== Drosophila melanogaster Uncharacterized protein, isoform A (lincRNA.S5087) ==

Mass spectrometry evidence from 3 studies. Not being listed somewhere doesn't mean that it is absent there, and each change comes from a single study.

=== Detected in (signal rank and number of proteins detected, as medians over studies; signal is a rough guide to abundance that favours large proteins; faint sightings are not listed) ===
prepupa: #1200 of 6900 (1 study)
flight muscle: #1100 of 2200 (1 study)

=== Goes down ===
POLγ exonuclease-deficient mtDNA mutator vs tamas wild-type control [fat body of third instar Drosophila melanogaster larvae]: 3.2x (n=4)
POLγ exonuclease-deficient mtDNA mutator vs tamas wild-type control [whole third instar Drosophila melanogaster larvae]: 1.7x (n=4)
Lsp2 knockdown vs control [Drosophila melanogaster prepupae]: 2.1x (n=6)